## Cricetulus griseus I79_012331, Clusterin

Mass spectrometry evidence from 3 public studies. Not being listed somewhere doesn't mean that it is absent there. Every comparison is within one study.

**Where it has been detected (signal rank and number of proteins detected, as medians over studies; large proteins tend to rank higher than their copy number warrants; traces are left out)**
  CHO cells | no. 520 of 1200 (1 study)
  V79 cells | no. 1500 of 2200 (1 study)

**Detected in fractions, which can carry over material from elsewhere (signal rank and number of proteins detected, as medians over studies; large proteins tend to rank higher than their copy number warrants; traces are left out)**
  CHO cells, subcellular fractions pooled | no. 660 of 4600 (1 study)

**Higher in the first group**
  CHO DP-12 cells in fed-batch suspension culture, day 8 | concentrated feed (hyperosmolality) vs control medium addition, day 8 | 1.6× (n=4)